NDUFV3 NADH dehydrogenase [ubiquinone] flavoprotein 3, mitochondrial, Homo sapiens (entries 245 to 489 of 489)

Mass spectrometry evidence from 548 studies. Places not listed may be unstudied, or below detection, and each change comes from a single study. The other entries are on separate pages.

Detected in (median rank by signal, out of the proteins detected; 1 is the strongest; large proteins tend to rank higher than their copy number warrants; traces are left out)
LP-1 cells [no. 3200 of 8100 (1 study)]
HepG2 cells [no. 3000 of 7400 (12 studies, middle half 2800 to 3700)]
keratinocytes [no. 2200 of 3900 (4 studies, 1400 to 2500)]
SH-SY5Y cells [no. 3100 of 7500 (7 studies, 2400 to 5600)]
iPSC-derived astrocytes [no. 2900 of 6800 (3 studies, 1700 to 3700)]
A549 cells (Homo sapiens with Influenza A virus) [no. 2400 of 4600 (1 study)]
melanoma [no. 2800 of 6100 (2 studies, 2500 to 3000)]
A549 cells [no. 2900 of 6400 (13 studies, middle half 2300 to 3700)]
MDA-MB-231 cells [no. 2800 of 6200 (13 studies, middle half 2600 to 3500)]
A375 cells [no. 2800 of 6000 (6 studies, 2200 to 4100)]
nasal epithelium ALI culture (Homo sapiens with Severe acute respiratory syndrome coronavirus 2) [no. 2400 of 4300 (1 study)]
fibroblasts (Homo sapiens with human cytomegalovirus) [no. 3000 of 6600 (1 study)]
K029A cells [no. 3000 of 6600 (1 study)]
induced neurons [no. 3000 of 6700 (2 studies, 820 to 5300)]
kidney cortex [no. 2900 of 6200 (1 study)]
SKOV3-IP1 cells [no. 3000 of 6300 (1 study)]
U-87 MG cells [no. 2700 of 5200 (2 studies, 1400 to 4000)]
OV81.2 cells [no. 3200 of 7200 (1 study)]
iPSC-derived microglia [no. 3100 of 6700 (2 studies, 2100 to 4100)]
colon mucosa [no. 2400 of 4200 (1 study)]
ERα-CALUX cells [no. 2600 of 4700 (1 study)]
nasal epithelium ALI culture [no. 2500 of 4300 (1 study)]
bone marrow mesenchymal progenitor cells [no. 2200 of 3500 (1 study)]
HSB-2 cells [no. 2200 of 3300 (1 study)]
RKO cells [no. 2900 of 5900 (3 studies, 2600 to 4600)]
mesenchymal stem cells [no. 3200 of 7200 (2 studies, 1800 to 4600)]
bile duct [no. 2600 of 4600 (1 study)]
stratum corneum [no. 2300 of 3500 (1 study)]
ChiPS4 cells [no. 2400 of 3900 (1 study)]
patient-derived tumoroids [no. 3100 of 6600 (1 study)]
pancreatic stroma [no. 2800 of 5300 (1 study)]
blood neutrophils [no. 2600 of 4700 (2 studies, 2300 to 3000)]
neuroblastoma cells [no. 2400 of 3800 (1 study)]
HAP1 cells [no. 3300 of 7100 (5 studies, 1700 to 4400)]
SK-N-SH cells [no. 2200 of 3300 (1 study)]
BeWo b30 cells [no. 2500 of 4000 (1 study)]
ALL-SIL cells [no. 2200 of 3300 (1 study)]
MOLT-16 cells [no. 2300 of 3400 (1 study)]
colorectal cancer organoids [no. 3100 of 6400 (1 study)]
intestinal epithelial cell monolayers [no. 2900 of 5500 (1 study)]
Jurkat cells [no. 3400 of 7500 (4 studies, 2100 to 4900)]
KARPAS-45 cells [no. 2300 of 3400 (1 study)]
prostate cancer organoids [no. 3300 of 7100 (1 study)]
AGS cells [no. 2900 of 5200 (2 studies, 2800 to 2900)]
HaCaT cells [no. 3500 of 7700 (2 studies, 1900 to 5100)]
BT-474 cells [no. 3400 of 7300 (2 studies, 2300 to 4600)]
occipital cortex [no. 2500 of 3800 (1 study)]
primary hepatocytes [no. 3000 of 5400 (2 studies, 2800 to 3100)]
N/TERT-1 keratinocytes [no. 3400 of 6900 (1 study)]
skin organoid epidermis [no. 3400 of 7100 (1 study)]
BE(2)-C cells [no. 2400 of 3500 (1 study)]
prostate cancer cells [no. 4000 of 9600 (1 study)]
luminal progenitor cells [no. 3100 of 5800 (1 study)]
iPSC-derived neurons [no. 3500 of 7500 (2 studies, 2600 to 4500)]
QH cells [no. 2400 of 3500 (1 study)]
A549 cells (Homo sapiens with Influenza B virus) [no. 3000 of 5300 (1 study)]
high-grade glioma [no. 2800 of 4600 (1 study)]
SK-MEL-239 cells [no. 2800 of 4700 (1 study)]
aortic endothelial cells [no. 2500 of 3700 (1 study)]
differentiated neural progenitor cells [no. 3200 of 5900 (1 study)]
pancreatic cancer cells [no. 3300 of 6300 (1 study)]
Huh7 xenograft tumor (Homo sapiens with Mus musculus) [no. 2800 of 4400 (1 study)]
U2OS cells [no. 3400 of 6500 (8 studies, middle half 2600 to 3700)]
BT-549 cells [no. 2900 of 4800 (1 study)]
rectal cancer [no. 2700 of 4000 (1 study)]
SW1463 cells [no. 3900 of 8600 (1 study)]
AC16 cells [no. 3400 of 6500 (2 studies, 3100 to 3800)]
metastatic pancreatic ductal adenocarcinoma tumor [no. 3600 of 7000 (1 study)]
MEG-01 cells [no. 3700 of 7400 (1 study)]
induced pluripotent stem cells [no. 3900 of 7900 (5 studies, 2700 to 4900)]
IMR-90 cells [no. 3800 of 7500 (1 study)]
PEO1 cells [no. 3500 of 6300 (1 study)]
brain [no. 3200 of 5100 (3 studies, 1700 to 4400)]
iPSC-derived myoblasts [no. 3400 of 5700 (1 study)]
lentoid bodies [no. 4200 of 8700 (1 study)]
HEK293T cells [no. 3400 of 5700 (17 studies, middle half 2000 to 3800)]
gastric cancer cell lines [no. 4000 of 7500 (1 study)]
OPM-2 cells [no. 4100 of 8100 (1 study)]
neutrophils [no. 3300 of 5000 (1 study)]
SCaBER cells [no. 3400 of 5400 (1 study)]
stem cell-derived cerebral organoids [no. 3500 of 5600 (1 study)]
RD cells [no. 4100 of 7700 (2 studies, 3200 to 5000)]
testis [no. 3600 of 5700 (1 study)]
A549-ACE2 cells (Homo sapiens with Severe acute respiratory syndrome-related coronavirus) [no. 3600 of 5700 (1 study)]
bladder cancer cell lines [no. 3300 of 4900 (1 study)]
LM2 cells [no. 4100 of 7400 (1 study)]
AsPC-1 cells [no. 3900 of 6700 (1 study)]
trophectoderm-like cells [no. 4400 of 8600 (1 study)]
valve interstitial cells [no. 4200 of 7600 (1 study)]
SNU-C5 cells [no. 4300 of 8000 (1 study)]
SNU-C5 cells (Homo sapiens with Escherichia coli) [no. 4600 of 9100 (1 study)]
jejunal mucosa [no. 3900 of 6400 (1 study)]
DAOY cells [no. 4100 of 7000 (1 study)]
OVCAR-8 cells [no. 4000 of 6600 (1 study)]
Ramos cells [no. 4100 of 6700 (2 studies, 4000 to 4100)]
JeKo-1 cells [no. 3700 of 5500 (1 study)]
NCI-H660 cells [no. 4900 of 9500 (1 study)]
HUVEC [no. 4000 of 6500 (3 studies, 2600 to 5100)]
iPSC-derived neuronal cells [no. 4400 of 7600 (1 study)]
A2780 cells [no. 4400 of 7600 (2 studies, 4100 to 4800)]
medulloblastoma tumor [no. 4700 of 8300 (1 study)]
tumor [no. 4100 of 6200 (1 study)]
PANC-1 cells [no. 4800 of 8200 (2 studies, 3700 to 5800)]
iPSC-derived neural cells [no. 4800 of 8300 (1 study)]
NT2 cells [no. 4100 of 6100 (2 studies, 1500 to 6800)]
D283 Med cells [no. 5300 of 9600 (1 study)]
medulloblastoma [no. 4700 of 7700 (2 studies, 4700 to 4800)]
Huh7 cells [no. 5100 of 9000 (4 studies, 4300 to 7000)]
HT-29 cells [no. 4900 of 8000 (4 studies, 1500 to 6000)]
hESC-derived organoids [no. 4700 of 7200 (1 study)]
WM239A cells [no. 4700 of 7200 (1 study)]
iPSC-derived dopaminergic neurons [no. 5300 of 8800 (1 study)]
pancreatic neuroendocrine neoplasm [no. 4700 of 7000 (1 study)]
jejunal enteroids [no. 4600 of 6700 (1 study)]
SU.86.86 cells [no. 5100 of 7900 (1 study)]
kidney endothelial cells [no. 5500 of 8500 (1 study)]
MCF7 and T47D cells [no. 5100 of 7400 (1 study)]
foreskin fibroblasts [no. 5700 of 9000 (1 study)]
endothelial colony forming cells [no. 5600 of 8300 (1 study)]
lung endothelial cells [no. 5700 of 8500 (1 study)]
brain endothelial cells [no. 5700 of 8500 (1 study)]
SK-MEL-28 cells [no. 6600 of 11000 (1 study)]
embryoid bodies [no. 6300 of 9500 (1 study)]
liver endothelial cells [no. 5900 of 8400 (1 study)]

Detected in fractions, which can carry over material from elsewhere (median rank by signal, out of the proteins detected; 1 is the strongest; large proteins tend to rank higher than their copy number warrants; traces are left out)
hippocampus, RIPA buffer extract [no. 310 of 4200 (1 study)]
HEK293 cells, mitochondria [no. 330 of 3400 (5 studies, 300 to 1000)]
U2OS cells, mitochondria [no. 380 of 2100 (1 study)]
K562 cells, mitochondria [no. 520 of 3100 (1 study)]
SH-SY5Y cells, mitochondria [no. 660 of 3000 (1 study)]
HEK293T cells, mitochondria [no. 650 of 2700 (2 studies, 580 to 720)]
Huh7 cells, cytoplasm [no. 980 of 5700 (1 study)]
angular gyrus, sarkosyl-insoluble fraction [no. 1200 of 7500 (1 study)]
HCT116 cells, mitochondria [no. 740 of 2700 (1 study)]
SK-N-AS cells, plasma membrane [no. 980 of 4400 (1 study)]
neuroblastoma xenograft, plasma membrane [no. 1100 of 4500 (1 study)]
K562 cells, NP-40-soluble fraction [no. 1200 of 5400 (1 study)]
NLF cells, plasma membrane [no. 1200 of 4300 (1 study)]
fibroblasts, organelles [no. 1800 of 6700 (1 study)]
fibroblasts, organelles (Homo sapiens with Murine respirovirus) [no. 1900 of 6700 (1 study)]

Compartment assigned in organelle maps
mitochondrion [U2OS cells, NCI-H1568 cells, NCI-H1975 cells, NCI-H2009 cells, NCI-H727 cells, Flp-In 293 cells, MRC-5 cells, fibroblasts, HFFF2 cells, liver, HEK293 cells, SGBS adipocytes, THP-1 cells, iNeurons, A549 cells]

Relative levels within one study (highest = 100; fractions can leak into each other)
prostate cancer cell lines 100, haematopoietic and lymphoid cancer cell lines 83, skin cancer cell lines 76, autonomic ganglia cancer cell lines 72, down to kidney cancer cell lines 40
SK-BR-3 cells 100, HCC1954 cells 75, MCF7 cells 75, HCC1187 cells 71, down to BT-549 cells 38
HL-60 cells 100, SET-2 cells 93, OCI-AML3 cells 91, MV4-11 cells 86, down to ML-2 cells 30
RPE1 cells 100, HCT116 cells 84, HEK293T cells 52, U2OS cells 50
HepG2 cells 100, PLC/PRF/5 cells 55, HuH-6 cells 48, Huh7 cells 44, down to HuH-1 cells 5
K562 cells 100, NCI-H2030 cells 93, SK-MEL-2 cells 71, NCI-H1975 cells 67, down to LPS141 cells 36
LNCaP cells 100, A549 cells 29, RKO cells 24, HEK293 cells 19, down to Jurkat cells 6
HepG2 cells 100, PLC/PRF/5 cells 55, Huh-6 cells 48, Huh7 cells 45, down to HuH-1 cells 5
MCF10A cells 100, BT-549 cells 5, MDA-MB-231 cells 3

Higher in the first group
gemcitabine (20 nM, 24 h) vs untreated, in human A375 melanoma cells: 2.6-fold (n=3)
osteogenic induction for 14 days vs growth medium (day 0), mock control cells, in human ASC/TERT1 adipose-derived mesenchymal stem cells carrying an empty vector: 1.6-fold (n=3)
directed maturation protocol vs serum-free protocol, in human pluripotent stem cell-derived cardiac organoids: 2-fold (n=4)
conversion into adipocyte-like cells vs non-converted fibroblasts, in normal human dermal fibroblasts cultured in vitro: 1.9-fold (n=6)
YRDC knockdown vs control knockdown, both in high threonine medium, in human GSC456 glioblastoma stem cells: 1.3-fold (n=4)
miR-497-5p mimic vs negative control mimic, in human HCT116 colorectal cancer cells: 1.6-fold (n=3)
AOX expression in COX6B1 knockout vs COX6B1 knockout, in human HEK293 cells: 3.5-fold (n=3)
venetoclax-azacitidine resistant subline vs parental, in human HL-60 acute myeloid leukemia cells: 1.7-fold (n=4)
10 µM DUBTAC A1 (48 h) vs DMSO, in human Huh7 cells: 2-fold (n=3)
replicative senescent vs proliferative, both ATP-supplemented, in NP-40-insoluble fraction of human IMR90 lung fibroblasts: 2.1-fold (n=4)
day 6 vs day 0 of neuronal differentiation, in H9 human embryonic stem cells differentiating into induced neurons by NGN2 induction: 1.3-fold (n=2)
day 8 vs day 0 of neuronal differentiation, in H9 human embryonic stem cells differentiating into induced neurons by NGN2 induction: 1.7-fold (n=2)
day 10 vs day 0 of neuronal differentiation, in H9 human embryonic stem cells differentiating into induced neurons by NGN2 induction: 2.2-fold (n=2)
day 12 vs day 0 of neuronal differentiation, in H9 human embryonic stem cells differentiating into induced neurons by NGN2 induction: 2.3-fold (n=2)
day 7 of neuronal induction vs undifferentiated iPSCs, in human iPSC-derived cells carrying doxycycline-inducible NGN2, cultured feeder-free: 2.2-fold (n=3)
day 14 of neuronal induction vs undifferentiated iPSCs, in human iPSC-derived cells carrying doxycycline-inducible NGN2, cultured feeder-free: 2-fold (n=3)
day 60 vs day 5 of maturation, cTnC D65A mutant, in human iPSC-derived cardiomyocytes: 4.2-fold (n=3)
day 7 of neuronal differentiation vs undifferentiated iPSCs, in human KOLF2.1J iPSCs differentiated into neurons in culture: 3.5-fold (n=5)
day 10 of neuronal differentiation vs undifferentiated iPSCs, in human KOLF2.1J iPSCs differentiated into neurons in culture: 2.7-fold (n=5)
day 14 of neuronal differentiation vs undifferentiated iPSCs, in human KOLF2.1J iPSCs differentiated into neurons in culture: 2.8-fold (n=5)
day 21 of neuronal differentiation vs undifferentiated iPSCs, in human KOLF2.1J iPSCs differentiated into neurons in culture: 3.5-fold (n=5)
day 28 of neuronal differentiation vs undifferentiated iPSCs, in human KOLF2.1J iPSCs differentiated into neurons in culture: 2.9-fold (n=5)
day 11 of differentiation vs day 0 iPSCs, in human Ff-I01 iPSCs differentiated into hepatocyte-like cells in 2D culture: 1.4-fold (n=3)
day 13 of differentiation vs day 0 iPSCs, in human Ff-I01 iPSCs differentiated into hepatocyte-like cells in 2D culture: 1.8-fold (n=3)
day 17 of differentiation vs day 0 iPSCs, in human Ff-I01 iPSCs differentiated into hepatocyte-like cells in 2D culture: 2.7-fold (n=2)
day 21 of differentiation vs day 0 iPSCs, in human Ff-I01 iPSCs differentiated into hepatocyte-like cells in 2D culture: 2.2-fold (n=3)
chronic BRAF-inhibitor resistant vs parental, both DMSO-treated, in human K029A melanoma cells: 1.6-fold (n=3)
differentiation day 1 (24 h) vs proliferating myoblasts (day -1), in immortalized human KM155C25 skeletal muscle satellite cells: 1.3-fold (n=3)
differentiation day 2 (48 h) vs proliferating myoblasts (day -1), in immortalized human KM155C25 skeletal muscle satellite cells: 1.5-fold (n=3)
differentiation day 3 (72 h) vs proliferating myoblasts (day -1), in immortalized human KM155C25 skeletal muscle satellite cells: 1.7-fold (n=3)
differentiation day 4 (96 h) vs proliferating myoblasts (day -1), in immortalized human KM155C25 skeletal muscle satellite cells: 1.8-fold (n=3)
palbociclib (7 days) vs DMSO, serum-free medium for the last 24 h, in human MDA-MB-231 breast cancer cells: 1.5-fold (n=3)
radioresistant vs parental (radiosensitive), in human MDA-MB-231 triple-negative breast cancer cells: 1.8-fold (n=3)
day 59 duct-like organoids vs day 13 pancreatic progenitors, in pancreatic cells differentiated in vitro from human embryonic stem cell line HUES8: 1.9-fold (n=3)
rosiglitazone vs DMSO (8 days), in in vitro differentiated human SGBS adipocytes: 1.6-fold (n=3)
10 µM TBBPS vs DMSO (8 days), in in vitro differentiated human SGBS adipocytes: 1.6-fold (n=4)
10 µM TCBPS vs DMSO (8 days), in in vitro differentiated human SGBS adipocytes: 1.5-fold (n=4)
long-term endurance training vs untrained, in men, in vastus lateralis skeletal muscle of adult men: 1.5-fold (n=9)
long-term endurance training vs untrained, in women, in vastus lateralis skeletal muscle of adult women: 1.4-fold (n=8)
MVA infection (12 h) vs mock-infected (12 h), in PMA-differentiated human THP-1 macrophages: 1.4-fold (n=2)
MVA infection with cytosine arabinoside (12 h) vs mock-infected (12 h), in PMA-differentiated human THP-1 macrophages: 1.4-fold (n=2)

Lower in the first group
riboflavin-deficient vs 1 µM riboflavin medium, 96 h, in human A375 melanoma cells: 2.9-fold (n=5)
EBV infection (4 days) vs uninfected, in primary B cells isolated from human peripheral blood and cultured: 1.4-fold (n=3)
EBV infection (14 days) vs uninfected, in primary B cells isolated from human peripheral blood and cultured: 1.4-fold (n=3)
EBV infection (28 days) vs uninfected, in primary B cells isolated from human peripheral blood and cultured: 1.5-fold (n=3)
KIF3A knockdown vs control siRNA, in human BT-12 atypical teratoid/rhabdoid tumor cells: 1.6-fold (n=4)
BT-549 triple-negative breast cancer cells vs non-tumorigenic MCF-10A cells, in human BT-549 breast cancer cells vs human MCF-10A breast epithelial cells: 21-fold (n=9)
RS-35d (20 µM, 24 h) vs DMSO vehicle, in human BxPC-3 pancreatic ductal adenocarcinoma cells: quantified only in Control (n=3)
IMT1 (96 h) vs untreated, in cultured human cancer cells: 3.9-fold (n=5)
colorectal cancer tumor vs adjacent normal tissue, in colon tissue from colorectal cancer patients: 1.5-fold (n=45)
indisulam (24 h) vs DMSO, in human HCT116 cells: 2.3-fold (n=6)
GTPBP8 knockout vs wild type, in mitochondria isolated from human HEK293 cells: 7.6-fold (n=3)
COX6B1 knockout vs wild type, in human HEK293 cells: 6.8-fold (n=3)
ATP5F1B knockout vs wild type, in human HEK293 cells: 7.2-fold (n=3)
SDHA knockout vs control, in human HEK293 cells: 3.6-fold (n=3)
CRISTA (SMIM26) knockout vs scramble control, in mitochondria isolated from human HEK293T cells: 1.9-fold (n=4)
NDUFA8 knockout vs wild type, in human HEK293T cells: 2.7-fold (n=3)
NDUFAF1 knockout vs wild type, in human HEK293T cells: 2.1-fold (n=3)
NDUFAF4 knockout vs wild type, in human HEK293T cells: 2.4-fold (n=3)
NDUFB3 knockout vs wild type, in human HEK293T cells: 1.8-fold (n=3); this study has 3 more such comparisons
MG132 vs DMSO in complete medium, in human HEK293T cells: 2-fold (n=4)
MLN4924 vs DMSO in complete medium, in human HEK293T cells: 1.8-fold (n=4)
MG132 vs DMSO in cysteine-free medium, in human HEK293T cells: 1.8-fold (n=4)
IQGAP1 knockout vs parental, in human HFE145 gastric epithelial cells: quantified only in HFE145 parental (n=4)
elesclomol with CuCl2 vs vehicle (DMSO), in human HT-1080 fibrosarcoma cells: 1.3-fold (n=3)
LIN28A overexpression vs empty vector, in human K562 cells stably transduced with a lentiviral vector: 1.4-fold (n=3)
day 34 vs day 22 of differentiation, in kidney organoids differentiated from human induced pluripotent stem cells: 1.9-fold (n=3)
long-term estrogen deprivation vs parental regular medium, in human MCF7 breast cancer cells: 1.7-fold (n=3)
MDA-MB-231 triple-negative breast cancer cells vs non-tumorigenic MCF-10A cells, in human MDA-MB-231 breast cancer cells vs human MCF-10A breast epithelial cells: 27-fold (n=9)
sotorasib (5 days) vs DMSO, in human pancreatic ductal adenocarcinoma cells: 1.7-fold (n=3)
JNJ-64619178 plus indisulam (96 h) vs DMSO, in human PSN1 pancreatic cancer cells: 1.6-fold (n=8)
day 18 vs day 0 of neuronal induction, 3D culture, in human ReNcell neural stem cells differentiated into neurons: 1.8-fold (n=2)
10 µM TBBPA vs DMSO (8 days), in in vitro differentiated human SGBS adipocytes: 1.9-fold (n=4)
differentiated vs undifferentiated, wild type, in human SH-SY5Y neuroblastoma cells: 1.8-fold (n=3)
10-fold excess cysteine vs complete medium (24 h), in human SKBR3 cells: 1.6-fold (n=3)
2 days after wounding vs 1 day after wounding, in full-thickness skin biopsies from leg wounds of healthy older adults: 1.3-fold (n=14)
7 days after wounding vs 1 day after wounding, in full-thickness skin biopsies from leg wounds of healthy older adults: 1.5-fold (n=14)
500 nM decitabine vs untreated, in human SKOV3-IP1 ovarian cancer cells: 1.9-fold (n=3)
temozolomide for 21 days vs untreated, in human U251 glioblastoma cells under continuous temozolomide treatment: 1.7-fold (n=5)
32 °C vs 37 °C in CPSF6 knockdown cells, in human U-2 OS osteosarcoma cells: 1.8-fold (n=4)

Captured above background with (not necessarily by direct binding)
RP11-433J24.5 microprotein pull-down vs FLAG control, in anti-FLAG pull-downs from human cells expressing FLAG-tagged constructs: quantified only in RP11-433J24.5 bait (n=3)
COX4-Flag pull-down vs COA7 knockout control, in anti-FLAG pull-downs from human cultured cells: quantified only in COX4-Flag bait (n=3)
TMEM126A-Flag pull-down vs wild-type control, digitonin, in anti-FLAG pull-downs from human cultured cells: quantified only in TMEM126A-Flag Dig (n=3)
FLAG-SFXN4 pull-down vs control pull-down, in anti-FLAG pull-downs from human HEK293 cells: 2.8-fold (n=3)
COX4-FLAG pull-down vs untagged control, in anti-FLAG pull-downs from human HEK293 cells: 4.2-fold (n=3)
TOMM22-FLAG pull-down vs empty vector pull-down, in anti-FLAG pull-downs from mitochondria of human HEK293T cells: 2.9-fold (n=4)

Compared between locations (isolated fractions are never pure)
membrane/organelle fraction vs cytosol, resting cells, in Homo sapiens CD4+ T cells: 4.7-fold higher (n=3)
isolated cerebral vessels vs bulk cortical tissue, in cortical brain tissue of healthy adult humans: 5.4-fold lower (n=4)
cultured fibroblasts vs cultured keratinocytes, in Homo sapiens: 3.4-fold lower (n=5)
HCT116 vs HCT15 cells, both with BSA vehicle, in Homo sapiens: 1.7-fold higher (n=6)
HepG2 cells vs PH5CH hepatocytes, in Homo sapiens: 12-fold higher (n=3)
hiPS cells vs HEK293 cells, both carrying inducible KRAB-dCas9, in Homo sapiens: 4.2-fold lower (n=3)

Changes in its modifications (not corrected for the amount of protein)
S105 phosphorylation (P56181): vvDD-IL2 vaccinia virus infection vs mock, in human PANC-1 pancreatic carcinoma cells: 1.9-fold higher (n=4)
S105 phosphorylation (P56181): DYRK1B-SFB overexpression (doxycycline, 36 h) vs DYRK1B control line, in human RPE1 epithelial cells: 1.6-fold higher (n=2)
S105 phosphorylation (P56181): DYRK1A(WT)-SFB overexpression vs parental, in human RPE-1 retinal pigment epithelial cells: 2.9-fold higher (n=4)
S105 phosphorylation (P56181): kinase-dead DYRK1A(K188R)-SFB vs wild-type DYRK1A-SFB overexpression, in human RPE-1 retinal pigment epithelial cells: 3.9-fold lower (n=4)